**Lys-Gln**

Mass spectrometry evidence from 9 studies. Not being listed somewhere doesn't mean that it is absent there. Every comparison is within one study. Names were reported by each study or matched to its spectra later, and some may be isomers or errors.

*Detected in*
A549 cells (Homo sapiens) | 2 studies
cultured cells (Eggerthella lenta) | 1 study
cultured cells (Fusobacterium nucleatum) | 1 study
liver (Homo sapiens) | 1 study
jejunum lumen (Homo sapiens) | 1 study
feces (Homo sapiens) | 1 study
intestinal lumen (Homo sapiens) | 1 study
stool (Homo sapiens) | 1 study
A549 cells (Homo sapiens with Rickettsia parkeri) | 1 study
cultured cells (Veillonella parvula) | 1 study
feces (microbial community with Homo sapiens) | 1 study

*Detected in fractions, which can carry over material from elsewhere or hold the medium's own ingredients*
cultured cells, culture medium (Veillonella parvula) | 1 study

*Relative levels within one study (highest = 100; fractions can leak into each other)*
Mus musculus: pons 100, midbrain 90, medulla 57, hypothalamus 43, down to basal ganglia 4

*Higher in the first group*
48 h vs 6 h of growth in Mega-R medium, in anaerobic liquid cultures of Eggerthella lenta (cells and medium): 1.7x (n=3)
age 2 months vs birth, in feces of infants and young children: 8.9x (n=40)
age 6 months vs birth, in feces of infants and young children: 6.4x (n=40)
age 24 months vs birth, in feces of infants and young children: 3.5x (n=40)

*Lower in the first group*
lactate plus nitrate vs nitrate alone, in Veillonella parvula cells grown anaerobically in SK medium: 3.2x (n=3)
48 h vs 6 h of growth in Gifu medium, in anaerobic liquid cultures of Fusobacterium nucleatum (cells and medium): 1.7x (n=3)